Title: Rattus norvegicus Spag17 – Sperm-associated antigen 17 [D3ZXP4]

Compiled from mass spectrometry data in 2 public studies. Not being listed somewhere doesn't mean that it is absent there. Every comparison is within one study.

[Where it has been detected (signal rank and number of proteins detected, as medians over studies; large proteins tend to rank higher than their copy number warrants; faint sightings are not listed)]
* spermatocytes; #1900 of 4300 (1 study)
* spermatids; #1900 of 4200 (1 study)
* testis; #3700 of 5600 (1 study)